Plantaris muscle proteins in interval-trained rats bearing Walker 256 tumours compared with healthy sedentary rats

Rats implanted with Walker 256 carcinosarcoma develop severe cancer cachexia. One group of tumour-bearing rats underwent high-intensity interval treadmill training. Their plantaris muscle is compared here with that of healthy sedentary rats, so the comparison combines the effects of the tumour and of the training.

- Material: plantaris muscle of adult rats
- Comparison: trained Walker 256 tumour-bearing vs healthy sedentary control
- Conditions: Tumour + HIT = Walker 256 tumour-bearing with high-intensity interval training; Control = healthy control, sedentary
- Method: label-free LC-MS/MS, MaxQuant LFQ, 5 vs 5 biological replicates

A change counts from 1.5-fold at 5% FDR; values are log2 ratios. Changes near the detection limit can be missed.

Of 1153 proteins compared, 2 were higher and none lower in “Tumour + HIT” than in “Control”.

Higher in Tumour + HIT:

| gene name | log2 ratio |
| --- | --- |
| Kng1l1 | +4.4 |
| Serpina3n | +2.3 |

Raised proteins include T-kininogen and serine protease inhibitor A3N. Both are acute-phase proteins that circulate in plasma, which suggests that the systemic inflammation caused by the tumour persists despite training. Part of this signal may come from blood within the tissue.